## GTP pyrophosphokinase (relA) in Escherichia coli

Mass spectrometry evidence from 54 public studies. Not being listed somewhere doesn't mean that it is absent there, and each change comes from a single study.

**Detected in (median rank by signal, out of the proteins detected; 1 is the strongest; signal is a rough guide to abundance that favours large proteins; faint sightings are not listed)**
- adhered cells [rank 340 of 950 (1 study)]
- cultured cells (Escherichia coli with Escherichia virus T7) [rank 710 of 2700 (1 study)]
- cultured cells (Escherichia coli with Piromyces finnis) [rank 770 of 1600 (1 study)]
- cultured cells [rank 850 of 1900 (47 studies, middle half 640 to 1100)]
- cultured cells (Escherichia coli with Eggerthella lenta) [rank 760 of 1300 (1 study)]
- biofilm [rank 1000 of 2100 (2 studies, 930 to 1100)]
- cultured cells (Escherichia coli with Escherichia phage hildybeyeler) [rank 1500 of 2400 (1 study)]

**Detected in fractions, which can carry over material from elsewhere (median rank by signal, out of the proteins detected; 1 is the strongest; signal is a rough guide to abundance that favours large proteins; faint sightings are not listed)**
- cultured cells, protein aggregates [rank 63 of 2400 (1 study)]
- cultured cells, ribosomes [rank 130 of 660 (1 study)]
- cultured cells, membrane vesicles [rank 320 of 1500 (1 study)]
- cultured cells, membrane vesicles, gradient fraction 10 [rank 280 of 1100 (1 study)]
- cultured cells, membrane vesicles, gradient fraction 8 [rank 380 of 2000 (1 study)]
- cultured cells, membrane vesicles, gradient fraction 7 [rank 470 of 2000 (1 study)]
- cultured cells, membrane vesicles, gradient fraction 11 [rank 510 of 1900 (1 study)]
- cultured cells, membranes [rank 540 of 2000 (1 study)]
- cultured cells, membrane vesicles, gradient fraction 6 [rank 570 of 2000 (1 study)]

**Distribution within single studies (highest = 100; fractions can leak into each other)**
- fractions of cultured cells: membrane vesicles, gradient fraction 8 100, membrane vesicles 96, membrane vesicles, gradient fraction 10 81, membrane vesicles, gradient fraction 7 77, down to membrane vesicles, gradient fraction 5 57

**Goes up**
- nitroxoline-resistant mutant M10 vs wild type [Escherichia coli ATCC 25922 grown to early stationary phase in Mueller-Hinton broth]: 1.8x (n=4)

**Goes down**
- periplasmic hGH production (DsbA signal peptide) vs empty vector [Escherichia coli W3110 Δrha cells carrying a rhamnose-inducible expression vector, grown in LB]: 1.7x (n=3)
- aerobic vs anaerobic growth, wild type [uropathogenic Escherichia coli CFT073 cells grown in MOPS glucose minimal medium]: 1.5x (n=3)
- corramycin (0.125x MIC) vs DMSO [Escherichia coli ATCC 25922 cells grown in LB to early stationary phase]: 1.8x (n=4)
- 0.5 mM IPTG vs no IPTG, phaB plasmid [engineered E. coli strain MX203 cultures]: 2.3x (n=3)